**Mus musculus Zscan4b Zinc finger and SCAN domain containing 4B**

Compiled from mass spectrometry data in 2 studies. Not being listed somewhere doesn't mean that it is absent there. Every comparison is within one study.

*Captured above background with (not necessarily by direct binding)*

BirA*-LSD1 pull-down vs BirA*-NLS, before retinoic acid [streptavidin pull-downs from mouse embryonic stem cells stably expressing BirA* fusion proteins]: 18× (n=4)
BirA*-LSD1 pull-down vs BirA*-NLS, retinoic acid for 66 h [streptavidin pull-downs from mouse embryonic stem cells stably expressing BirA* fusion proteins]: 2.7× (n=4)

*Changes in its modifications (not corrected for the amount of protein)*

S383 phosphorylation (UID4580): 1 Gy X-rays vs unirradiated, 5 min after irradiation [mouse IB10 embryonic stem cells]: 3× lower (n=6)